# Lipids of whole adult Haemonchus contortus worms, negative ion mode (1 to 175 of 526)

Adult Haemonchus contortus, a blood-feeding nematode of the sheep abomasum, were recovered from experimentally infected lambs, and total lipids were extracted from whole worms. Lipids were separated by reversed-phase liquid chromatography and detected by tandem mass spectrometry in negative ion mode. This mode favours acidic and zwitterionic lipids such as free fatty acids, phosphatidylethanolamines and phosphatidylinositols, and detects neutral ceramides as acetate adducts, so the ranking reflects ionisation efficiency as well as amount.

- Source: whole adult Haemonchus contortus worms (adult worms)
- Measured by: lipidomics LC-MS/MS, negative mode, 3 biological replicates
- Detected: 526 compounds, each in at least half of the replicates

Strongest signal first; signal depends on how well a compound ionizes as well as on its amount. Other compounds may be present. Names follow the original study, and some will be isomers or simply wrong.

- FA 20:4
- FA 20:3
- FA 20:2
- LPE O-18:1
- PE 18:0_18:1
- PE O-18:1_18:1
- FA 22:5
- PE 18:0_20:4
- Cer 17:1;O2/24:0;O
- PE O-18:1_18:2
- LPE O-18:0
- PE 18:0_18:2
- PI 18:0_20:4
- PE O-18:1_16:0
- PE O-18:0_18:1
- Cer 17:1;O2/26:0;O
- FA 22:6
- LPE 18:0
- PE O-18:1_15:0
- PE O-18:0_20:2
- LPE O-18:2
- FA 26:0
- PE O-18:1_20:2
- FA 20:0
- PE-Cer 17:0;2O/24:0
- PE O-18:0_15:0
- FA 22:0
- PE O-18:0_18:2
- LPE 18:1
- Cer 17:1;O2/22:0;O
- PE O-16:1_18:1
- PE O-18:1_17:0
- Cer 17:0;3O/26:0;(2OH)
- PE-Cer 17:0;2O/26:0
- CL 18:1_18:3_18:2_18:2
- PE 15:0_26:0
- Cer 17:1;O2/25:0;O
- PE O-18:0_16:0
- LPE 18:2
- PE-Cer 17:1;2O/24:0;O
- FA 20:1
- PE 18:0_20:3
- PE-Cer 17:1;2O/26:0;O
- LPE O-16:0
- PI 18:0_18:2
- LPC 18:1
- PI 18:0_18:1
- PS 18:0_18:1
- LPE O-16:1
- PI 18:0_20:5
- PE 18:0_20:2
- Cer 17:0;O2/24:0
- PC 18:0_18:3
- PE 18:0_20:5
- PE 18:0_20:1
- PE 18:1_18:2
- FA 24:0
- Cer 17:0;O3/24:0;O
- PE O-20:1_18:1
- FA 21:0
- PE O-16:0_16:0
- PE O-18:1_20:3
- Cer 17:1;O2/23:0;O
- PS 18:0_20:2
- Cer 17:0;O2/24:0;O
- PE 16:0_18:1
- PE O-18:1_20:4
- PE 18:0_22:5
- PE O-18:0_20:1
- PE O-18:0_17:0
- CL 18:2_18:2_18:2_18:3
- PE O-18:0_18:0
- PE 18:0_18:3
- HexCer 17:1;2O/24:0;O
- PE O-18:0_20:3
- PE O-18:1_14:0
- HexCer 41:0;O3
- PE O-16:0_20:4
- PE 18:1_20:4
- PE-Cer 17:1;2O/24:0
- Cer 17:0;O2/26:0
- PE-Cer 22:1;2O/21:0
- PE O-18:1_17:1
- PC 16:0_22:5
- HexCer 17:1;2O/26:0;O
- LPC 18:0
- SM 41:1;O3
- PE 16:0_20:4
- Cer 19:2;O2/24:0;O
- CL 18:1_18:3_18:2_20:3
- PE 17:0_18:1
- PI-Cer 41:0;2O
- CL 18:0_18:3_18:1_18:2
- LPE O-17:0
- PE 19:0_18:1
- SM 43:1;O3
- Cer 17:1;O2/24:0
- PI-Cer 41:0;3O
- PE-Cer 21:0;2O/18:1
- PE-Cer 17:1;2O/25:0;O
- PE 18:0_22:6
- PE O-18:2_17:0
- FA 22:4
- PE O-16:0_18:2
- LPE 20:0
- PE-Cer 41:0;3O
- FA 23:0
- Cer 17:0;O2/26:0;O
- PE 18:0_22:4
- PE-Cer 17:0;2O/25:0
- PE O-19:1_18:1
- FA 28:0
- PS 18:0_18:2
- PE 15:0_18:0
- PE 16:0_18:2
- PE O-16:0_15:0
- FA 25:0
- PC 16:0_20:5
- PE O-21:0_18:1
- PE O-18:2_15:0
- PE O-18:1_16:2
- LPE 20:2
- PE 22:0_18:1
- PE 16:0_18:0
- PE O-18:0_19:1
- LPE O-17:1
- Cer 19:2;2O/26:0;(2OH)
- HexCer 17:0;3O/26:0;(2OH)
- PI 18:0_20:3
- HexCer 17:0;2O/26:0;O
- PE O-21:1_18:1
- LPC 16:0
- PI 18:2_18:2
- SM 17:0;2O/24:0
- PI-Cer 43:0;2O
- Cer 17:1;O2/27:0;O
- PE 18:1_18:3
- Cer 17:0;O2/22:0
- PE 17:0_20:4
- CL 18:1_18:2_18:2_20:3
- PS 18:0_20:3
- PG 18:0_18:1
- Cer 19:1;O2/24:0
- Cer 17:0;O3/25:0;O
- PC O-15:2_24:0
- PE-Cer 21:0;2O/19:1
- Cer 17:1;O2/26:1;O
- HexCer 16:1;2O/26:0;O
- Cer 17:0;O2/22:0;O
- PE O-21:0_20:2
- Cer 17:1;O2/22:0
- PE 17:0_18:2
- HexCer 21:0;2O/18:1;O
- PE-Cer 17:0;2O/22:0
- PE 18:0_18:0
- Cer 17:1;2O/28:0;(2OH)
- FA 27:0
- PE O-18:2_20:3
- CL 18:2_18:3_18:2_20:3
- PI 16:0_18:1
- PI-Cer 43:0;3O
- Cer 17:1;O2/21:0;O
- LPC 20:2
- PE 17:0_18:0
- PI-Cer 19:1;2O/22:0;O
- LPI 18:0
- LPE-N (FA 18:1)18:0
- PE 19:1_19:1
- PE 20:0_20:2
- PE O-16:1_15:0
- HexCer 17:0;3O/24:0;(2OH)
- PC O-18:0_20:3
- LPC 22:5
- PE O-18:2_20:4
- Cer 17:0;O2/25:0

Free C20 polyunsaturated fatty acids (20:4, 20:3, 20:2) and ether-linked phosphatidylethanolamines with 18:0 or 18:1 ether chains rank highest. Many ceramides carry a 17-carbon sphingoid base, which is typical of nematodes and unlike the 18-carbon sphingosine base of mammals. Species names come from automated spectral matching, and some low-ranked identifications with unusual chain lengths are uncertain.